Whole-cell proteome of Pseudomonas aeruginosa PAO1 treated with the PqsC inhibitor D3 (10 µM) versus vehicle (1 to 247 of 494)

Pseudomonas aeruginosa PAO1 was cultured with 10 µM D3, a compound that binds the quinolone synthase PqsC, or with DMSO. Whole-cell lysates were then profiled by label-free DIA mass spectrometry. PqsBC makes the quorum-sensing signal HHQ from an anthranilate-derived intermediate, and the pqs system in turn promotes production of the phenazine pigment pyocyanin. Anthranilate is supplied by the PhnAB synthase and can be broken down by the AntABC dioxygenase.

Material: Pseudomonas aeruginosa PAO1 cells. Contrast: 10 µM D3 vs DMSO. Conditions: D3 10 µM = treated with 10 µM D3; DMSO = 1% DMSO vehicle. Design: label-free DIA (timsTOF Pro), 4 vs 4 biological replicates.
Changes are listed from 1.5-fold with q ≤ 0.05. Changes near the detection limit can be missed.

Of 3762 proteins tested, 294 were higher and 200 lower in “D3 10 µM” than in “DMSO”.

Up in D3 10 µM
gene_name,accession,description,fold,q
antB,Q9I0W9,Anthranilate dioxygenase small subunit,12×,9e-06
antC,Q9I0W8,Anthranilate dioxygenase reductase,11×,1e-05
grx,Q9HU55,Glutaredoxin,6.9×,0.001
antA,Q9I0X0,Anthranilate dioxygenase large subunit,5.7×,5e-05
pmpR,Q51423,Transcriptional regulatory protein PmpR,5×,0.01
nuoN,Q9I0I9,NADH-quinone oxidoreductase subunit N,4.7×,0.006
PA3203,Q9HZ37,"Translation initiation factor 2 (IF-2, GTPase)",4.4×,0.02
PA2562,Q9I0S3,RcnB family protein,4.1×,0.004
calB,Q9I6C8,Probable coniferyl aldehyde dehydrogenase,4.1×,8e-07
PA4533,Q9HVP4,FAD/FMN-containing dehydrogenase,3.8×,1e-05
PA4739,Q9HV60,BON domain-containing protein,3.8×,0.0008
PA0122,Q9I710,Hemolysin,3.7×,0.004
PA1159,Q9I4H8,Probable cold-shock protein,3.6×,0.0006
rplL,Q9HWC8,Large ribosomal subunit protein bL12,3.6×,0.008
PA4577,Q9HVK7,DksA C4-type domain-containing protein,3.4×,0.001
PA4611,Q9HVH9,DUF465 domain-containing protein,3.4×,0.001
PA4090,Q9HWT8,DUF2218 domain-containing protein,3.3×,0.02
PA0988,Q9I4Y1,Thioesterase domain-containing protein,3.3×,0.02
PA1749,Q9I2Y8,N-acetyltransferase domain-containing protein,3.3×,0.02
catC,Q9I0X4,Muconolactone Delta-isomerase,3.2×,0.008
PA0557,Q9I5X9,SnoaL-like domain-containing protein,3.2×,0.0006
PA3273,Q9HYW8,Transcriptional regulator,3.1×,4e-05
PA3352,Q9HYP4,Flagellar protein FlgN,3×,0.004
PA2190,Q9I1S5,Glucose starvation-inducible protein B,3×,0.004
PA5285,Q9HTR9,Transcriptional regulator SutA,2.9×,0.01
PA4339,Q9HW62,Probable phospholipase,2.9×,0.004
PA3611,Q9HY15,Secreted protein,2.9×,0.006
PA4753,P95453,Probable RNA-binding protein PA4753,2.9×,0.007
PA2659,Q9I0H9,PepSY domain-containing protein,2.8×,0.002
csrA,O69078,Translational regulator CsrA,2.8×,0.01
PA3940,Q9HX76,Probable DNA binding protein,2.7×,0.002
PA1966,Q9I2D8,5-carboxymethyl-2-hydroxymuconate isomerase,2.7×,0.02
PA3785,Q9HXL0,Copper chaperone PCu(A)C,2.7×,0.005
PA0724,Q9I5K4,Probable coat protein A of bacteriophage Pf1,2.7×,0.009
ivy,Q9HXB1,Inhibitor of vertebrate lysozyme,2.7×,0.0001
PA1641,Q9I384,Lipoprotein,2.7×,0.0008
ppiC1,Q9I2B3,Peptidyl-prolyl cis-trans isomerase C1,2.6×,0.004
PA1870,Q9I2M6,"Phosphotransferase system, HPr-related protein",2.6×,0.003
ispE,P42805,4-diphosphocytidyl-2-C-methyl-D-erythritol kinase,2.6×,0.005
PA2174,Q9I1U1,DUF1652 domain-containing protein,2.6×,0.004
PA2171,Q9I1U4,Hemerythrin-like domain-containing protein,2.6×,0.0001
PA4738,Q9HV61,UPF0337 protein PA4738,2.5×,0.001
PA5381,Q9HTI3,Uncharacterized protein,2.5×,0.009
PA0877,Q9I568,Probable transcriptional regulator,2.5×,0.03
PA2379,Q9I1A0,Probable oxidoreductase,2.4×,0.02
PA4171,Q9HWL0,Probable protease,2.4×,0.002
PA2021,Q9I293,DUF3203 family protein,2.4×,0.002
PA2682,Q9I0F6,Dienelactone hydrolase family protein,2.4×,0.0001
PA1327,Q9I417,Serine protease,2.4×,5e-05
PA2169,Q9I1U6,DUF2383 domain-containing protein,2.4×,0.003
catA,Q9I0X5,"catechol 1,2-dioxygenase",2.4×,0.001
PA2137,Q9I1X8,Response regulatory domain-containing protein,2.4×,0.01
hfq,Q9HUM0,RNA-binding protein Hfq,2.4×,0.003
PA3413,Q9HYJ2,YebG family protein,2.3×,0.0004
PA5430,Q9HTD6,Sulphur transport domain-containing protein,2.3×,0.02
PA0950,Q9I508,Arsenate reductase,2.3×,0.001
PA2947,Q9HZQ0,CobE/GbiG C-terminal domain-containing protein,2.3×,0.004
PA0365,Q9I6C9,Twin-arginine translocation pathway signal protein,2.3×,0.02
PA2167,Q9I1U8,DUF3182 family protein,2.3×,0.002
rplO,Q9HWF4,Large ribosomal subunit protein uL15,2.3×,0.003
glgA,Q9I1V0,Glycogen synthase,2.3×,0.004
exaB,Q9I2C5,Cytochrome c550,2.3×,0.004
PA0942,Q9I516,Probable transcriptional regulator,2.3×,0.0004
rpsQ,Q9HWE4,Small ribosomal subunit protein uS17,2.2×,0.004
rimJ,Q9I2H6,[Ribosomal protein uS5]-alanine N-acetyltransferase,2.2×,0.04
ruvC,Q51424,Crossover junction endodeoxyribonuclease RuvC,2.2×,0.02
PA0364,Q9I6D0,Probable oxidoreductase,2.2×,0.0001
PA3945,Q9HX71,N-acetyltransferase domain-containing protein,2.2×,0.005
PA2721,Q9I0C1,PhnB-like domain-containing protein,2.2×,0.0001
PA0388,Q9I6A7,DUF4426 domain-containing protein,2.2×,0.002
mvaT,Q9HW86,MvaT,2.2×,0.0004
PA0727,Q9I5K1,Replication initiation factor,2.2×,0.002
ssb,P40947,Single-stranded DNA-binding protein,2.2×,0.008
cpoB,G3XDB2,Cell division coordinator CpoB,2.2×,0.002
PA0937,Q9I521,DUF2058 domain-containing protein,2.2×,0.005
PA2176,Q9I1T9,NAD-dependent epimerase,2.1×,0.001
PA0542,Q9I5Z4,DUF1090 domain-containing protein,2.1×,0.02
PA0061,Q9I771,Lipoprotein,2.1×,0.006
pepA,O68822,Cytosol aminopeptidase,2.1×,0.0002
soj,Q9HT11,Chromosome partitioning protein Soj,2.1×,0.0002
PA5481,Q9HT89,Uncharacterized protein PA5481,2.1×,0.002
PA4853,Q9HUW0,Putative Fis-like DNA-binding protein,2.1×,0.03
PA0535,Q9I601,Probable transcriptional regulator,2.1×,0.009
ptsN,Q9HVV4,Nitrogen regulatory protein,2.1×,0.0006
PA1741,Q9I2Z6,GST N-terminal domain-containing protein,2.1×,0.03
PA2405,G3XCV8,Secreted protein,2.1×,0.003
PA4674,Q9HVC1,HTH cro/C1-type domain-containing protein,2.1×,0.003
PA3260,Q9HYY0,Probable transcriptional regulator,2.1×,0.02
PA1006,Q9I4W7,UPF0033 domain-containing protein,2.1×,0.002
PA1245,G3XCU0,Uncharacterized protein,2.1×,0.01
PA0728,Q9I5K0,Probable bacteriophage integrase,2.1×,0.02
PA0329,Q9I6G2,UPF0339 protein PA0329,2.1×,0.001
PA0012,Q9I7B4,PilZ domain-containing protein,2.1×,0.01
rpmA,Q9HVL7,Large ribosomal subunit protein bL27,2.1×,0.0006
PA2109,Q9I206,DUF4142 domain-containing protein,2×,0.003
PA4871,Q9HUU2,Transmembrane protein,2×,0.05
PA2805,Q9I038,Chromosome partitioning protein ParA,2×,0.02
PA3435,Q9HYH1,Uncharacterized protein PA3435,2×,0.001
tsi6,Q9I740,Immune protein Tsi6,2×,0.002
PA3463,Q9HYE3,UPF0270 protein PA3463,2×,0.004
PA1076,Q9I4Q3,Acetyl-CoA carboxylase alpha subunit,2×,0.0004
osmE,Q9HUT7,Osmotically inducible lipoprotein OsmE,2×,0.0002
PA3199,Q9HZ41,YrdC-like domain-containing protein,2×,0.004
PA4802,Q9HV07,CN hydrolase domain-containing protein,2×,0.005
cspA,P95459,Major cold shock protein CspA,2×,0.0006
PA1287,Q9I457,Glutathione peroxidase,2×,0.001
PA3440,Q9HYG6,SMc04008-like domain-containing protein,1.9×,0.006
PA2280,Q9I1J5,NADPH-dependent FMN reductase-like domain-containing protein,1.9×,0.04
PA2198,Q9I1R9,ABM domain-containing protein,1.9×,0.006
azu,P00282,Azurin,1.9×,0.004
PA3017,Q9HZI9,Universal stress protein,1.9×,0.005
PA0653,G3XDA4,OsmC family protein,1.9×,0.005
hupB,P05384,DNA-binding protein HU-beta,1.9×,0.0009
PA5330,Q9HTM5,DUF4124 domain-containing protein,1.9×,0.02
PA3085,Q9HZC3,DUF1315 family protein,1.9×,0.001
rimM,Q9HXQ0,Ribosome maturation factor RimM,1.9×,0.006
nmoA,Q9HWH9,Nitronate monooxygenase,1.9×,0.02
PA0015,Q9I7B1,TPR repeat-containing protein PA0015,1.9×,0.02
PA2839,Q9I004,Extradiol ring-cleavage dioxygenase class III enzyme subunit B domain-containing protein,1.9×,0.005
aroE,P43904,Shikimate dehydrogenase (NADP(+)),1.9×,0.007

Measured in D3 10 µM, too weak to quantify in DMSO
symbol,protein_id,name,replicates_detected
PA2433,Q9I149,Secreted protein,4/4

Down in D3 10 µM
gene,accession,description,fold,q
PA3766,Q9HXM9,Probable aromatic amino acid transporter,3.3×,0.002
tsi4,Q9I068,Immune protein Tsi4,3×,0.002
phnB,P09786,"Anthranilate synthase component 2, pyocyanine specific",2.9×,0.0006
PA1965,Q9I2D9,Lipoprotein,2.9×,0.0002
metE,P57703,5-methyltetrahydropteroyltriglutamate--homocysteine methyltransferase,2.7×,0.0003
bauD,Q9I703,Probable GABA permease,2.6×,0.001
phnA,P09785,"Anthranilate synthase component 1, pyocyanine specific",2.6×,1e-05
aprA,Q03023,Serralysin,2.6×,0.001
sdhC,Q9I3D7,Succinate dehydrogenase cytochrome b556 subunit,2.6×,0.02
cdsA,Q59640,Phosphatidate cytidylyltransferase,2.6×,0.007
PA3677,Q9HXW3,Probable Resistance-Nodulation-Cell Division (RND) efflux membrane fusion protein,2.5×,0.0003
opr86,Q9HXY4,Outer membrane protein assembly factor BamA,2.5×,1e-05
rpsU,Q9I5V8,Small ribosomal subunit protein bS21,2.5×,0.0002
PA0444,Q9I673,N-carbamoyl-beta-alanine amidohydrolase,2.4×,0.01
phzC1,Q7DC82,Phospho-2-dehydro-3-deoxyheptonate aldolase,2.4×,0.0006
lap,Q9HZQ8,Aminopeptidase,2.3×,0.0006
coq7,Q9I5R6,3-demethoxyubiquinol 3-hydroxylase,2.2×,0.0003
bamE,O68562,Outer membrane protein assembly factor BamE,2.2×,0.0003
rubA1,Q9HTK7,Rubredoxin-1,2.2×,0.005
PA3678,Q9HXW2,Probable transcriptional regulator,2.2×,0.002
glpD,P52111,Glycerol-3-phosphate dehydrogenase,2.2×,0.002
PA2533,Q9I0V1,Probable sodium:alanine symporter,2.2×,0.04
PA0064,Q9I768,Transmembrane protein,2.1×,0.003
flgD,Q9I4Q0,Basal-body rod modification protein FlgD,2.1×,0.003
pslJ,Q9I1M9,PslJ,2.1×,0.0006
pirA,Q9I527,Ferric enterobactin receptor PirA,2.1×,0.004
phzE1,Q7DC81,Phenazine biosynthesis protein PhzE,2.1×,0.0001
PA1573,Q9I3E4,DUF1287 domain-containing protein,2.1×,0.006
piuC,Q9HVQ7,PKHD-type hydroxylase PiuC,2.1×,0.0006
mcpN,Q9I055,Methyl-accepting chemotaxis protein McpN,2.1×,0.002
impA,Q9I5W4,Immunomodulating metalloprotease,2.1×,0.004
flgH,Q9I4P6,Flagellar L-ring protein,2.1×,0.0008
atpB,Q9HT14,ATP synthase subunit a,2.1×,0.002
PA4372,Q9HW30,Imelysin-like domain-containing protein,2×,0.0006
cyoA,Q9I427,Cytochrome bo(3) ubiquinol oxidase subunit 2,2×,0.002
rbsC,Q9I2F6,Membrane protein component of ABC ribose transporter,2×,0.0004
cysA,Q9I6L0,Sulfate/thiosulfate import ATP-binding protein CysA,2×,0.001
PA4348,Q9HW53,Metallo-beta-lactamase domain-containing protein,2×,0.008
PA3794,Q9HXK3,MFS transporter,2×,0.002
PA1665,Q9I360,FHA domain-containing protein,2×,0.0006
PA2452,Q9I130,Enterochelin esterase N-terminal domain-containing protein,2×,0.0006
motA,Q9HUL1,Chemotaxis protein MotA,2×,0.02
glpT,Q9HTV5,Glycerol-3-phosphate transporter,2×,0.002
PA2864,Q9HZY2,DoxX family protein,2×,0.001
PA2651,Q9I0I7,AI-2E family transporter,2×,0.004
mraY,Q9HVZ8,Phospho-N-acetylmuramoyl-pentapeptide-transferase,2×,0.002
pqsE,P20581,2-aminobenzoylacetyl-CoA thioesterase,1.9×,0.002
PA1668,Q9I357,Type IV / VI secretion system DotU domain-containing protein,1.9×,0.01
PA3952,Q9HX64,DUF2076 domain-containing protein,1.9×,0.002
phzG1,G3XCV4,Probable pyridoxamine 5'-phosphate oxidase,1.9×,0.001
PA3676,Q9HXW4,Probable Resistance-Nodulation-Cell Division (RND) efflux transporter,1.9×,0.002
PA3793,Q9HXK4,Lipoprotein,1.9×,0.006
aroQ1,O30557,3-dehydroquinate dehydratase 1,1.9×,0.0008
secY,Q9HWF5,Protein translocase subunit SecY,1.9×,0.001
speE2,Q9HV34,Polyamine aminopropyltransferase 2,1.9×,0.005
PA2114,Q9I201,Probable major facilitator superfamily (MFS) transporter,1.9×,0.02
ptsH,Q9HVV2,Phosphocarrier protein HPr,1.9×,0.01
pqsC,Q9I4X1,2-heptyl-4(1H)-quinolone synthase subunit PqsC,1.9×,0.001
mscL,Q9HVH7,Large-conductance mechanosensitive channel,1.9×,0.0002
PA0659,Q9I5R2,DUF805 domain-containing protein,1.9×,0.001
PA1240,Q9I498,Probable enoyl-CoA hydratase/isomerase,1.8×,0.002
PA4933,Q9HUN1,Transmembrane protein,1.8×,0.003
cysW,Q9I6K9,Sulfate transport protein CysW,1.8×,0.004
PA0352,Q9I6E1,Probable transporter,1.8×,0.002
cyoB,Q9I426,Cytochrome bo(3) ubiquinol oxidase subunit 1,1.8×,0.01
metK,Q9I5Z0,S-adenosylmethionine synthase,1.8×,0.0003
PA4011,Q9HX16,Phosphatidic acid phosphatase type 2/haloperoxidase domain-containing protein,1.8×,0.0004
PA3675,Q9HXW5,DUF4197 domain-containing protein,1.8×,0.006
ftsW,Q9HW00,Probable peptidoglycan glycosyltransferase FtsW,1.8×,0.01
secG,Q9HV52,Protein-export membrane protein SecG,1.8×,0.001
wzx,G3XD19,O-antigen translocase,1.8×,0.05
PA3934,Q9HX82,"Oligopeptide transporter, OPT family",1.8×,0.002
pqsD,P20582,Anthraniloyl-CoA anthraniloyltransferase,1.8×,0.0008
PA5248,Q9HTU6,Cytochrome c domain-containing protein,1.8×,0.01
ahcY,Q9I685,Adenosylhomocysteinase,1.8×,0.0006
fumC2,Q51404,Fumarate hydratase class II 2,1.8×,0.03
PA4066,Q9HWW2,DUF3299 domain-containing protein,1.8×,0.02
tolR,P50599,Tol-Pal system protein TolR,1.8×,0.01
PA5156,Q9HU28,Methyltransferase domain-containing protein,1.8×,0.04
PA0491,Q9I627,Probable transcriptional regulator,1.8×,0.01
PA5530,Q9HT43,Probable MFS dicarboxylate transporter,1.8×,0.002
aroP1,Q9HZK5,Aromatic amino acid transport protein AroP1,1.8×,0.006
PA4520,Q9HVQ2,Probable chemotaxis transducer,1.8×,0.002
PA2630,Q9I0K8,JmjC domain-containing protein,1.7×,0.008
ubiX,Q9HX08,Flavin prenyltransferase UbiX,1.7×,0.006
dctA2,Q9I4F5,C4-dicarboxylate transport protein 2,1.7×,0.02
PA3761,Q9HXN4,N-Acetyl-D-Glucosamine phosphotransferase system transporter,1.7×,0.004
phzD1/phzD2,P0DPB9,Phenazine biosynthesis protein PhzD1,1.7×,0.002
PA4133,Q9HWP8,cytochrome-c oxidase,1.7×,0.03
PA5154,Q9HU30,Probable permease of ABC transporter,1.7×,0.002
PA0063,Q9I769,Aminopeptidase,1.7×,0.01
PA2868,Q9HZX8,Terminase,1.7×,0.005
fba,Q9I5Y1,Fructose-bisphosphate aldolase,1.7×,0.003
PA4139,Q9HWP2,Uncharacterized protein,1.7×,0.03
snr1,Q9HZH6,Cytochrome c Snr1,1.7×,0.02
arcD,P18275,Arginine/ornithine antiporter,1.7×,0.01
PA0606,Q9I5T2,Probable permease of ABC transporter,1.7×,0.004
PA2040,Q9I275,Probable glutamine synthetase,1.7×,0.005
PA5216,Q9HTX4,Probable permease of ABC iron transporter,1.7×,0.02
lasA,P14789,Protease LasA,1.7×,0.0006
PA4705,Q9HV92,Haem-binding uptake Tiki superfamily ChaN domain-containing protein,1.7×,0.005
bioB,Q9I618,Biotin synthase,1.7×,0.001
gltR,G3XCY6,Transcriptional regulatory protein GltR,1.7×,0.03
phzF1,O69754,"Trans-2,3-dihydro-3-hydroxyanthranilate isomerase",1.7×,0.0006
icmP,Q9HW32,Insulin-cleaving metalloproteinase outer membrane protein,1.7×,0.005
PA0855,Q9I586,DUF2804 domain-containing protein,1.7×,0.01
PA1608,Q9I3B3,Probable chemotaxis transducer,1.7×,0.006
mdcD,Q9I6S7,Malonate decarboxylase beta subunit,1.7×,0.005
spuH,Q9I6I7,Polyamine transport protein PotI,1.7×,0.001
PA0930,Q9I528,histidine kinase,1.7×,0.02
PA3508,Q9HYA1,Probable transcriptional regulator,1.7×,0.004
aer,Q9I3F6,Methyl-accepting chemotaxis protein Aer,1.7×,0.0006
PA1451,Q9I3Q0,TPM domain-containing protein,1.7×,0.005
PA1417,Q9I3S7,Probable decarboxylase,1.7×,0.007
ftsX,Q9I6B9,Cell division protein FtsX,1.7×,0.006
PA1442,Q9I3Q5,Flagellar protein FliL,1.7×,0.01
PA2542,Q9I0U2,Translocation/assembly module TamB,1.6×,0.005
PA3267,Q9HYX4,Phospholipid/glycerol acyltransferase domain-containing protein,1.6×,0.006
ubiA,Q9HTK0,4-hydroxybenzoate octaprenyltransferase,1.6×,0.002

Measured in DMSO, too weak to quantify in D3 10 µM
gene_name,accession,protein_name,replicates_detected
PA1305,Q9I439,MFS transporter,4/4
PA2068,Q9I247,Probable major facilitator superfamily (MFS) transporter,4/4
PA5458,Q9HTB2,Acyltransferase 3 domain-containing protein,4/4
PA5529,Q9HT44,Probable sodium/proton antiporter,4/4
PA2282,Q9I1J3,Lipoprotein,4/4
dgcB,Q9HTG5,"DgcB, Dimethylglycine catabolism",4/4
PA1290,Q9I454,Probable transcriptional regulator,4/4

The anthranilate dioxygenase subunits AntA, AntB and AntC rise about 6–12-fold. The anthranilate synthase PhnA/PhnB falls roughly 3-fold, and the phenazine biosynthesis enzymes PhzC1, PhzE1, PhzG1 and PhzB2 are modestly lower. Together these changes fit reduced flux into quinolone signalling and reduced pyocyanin output.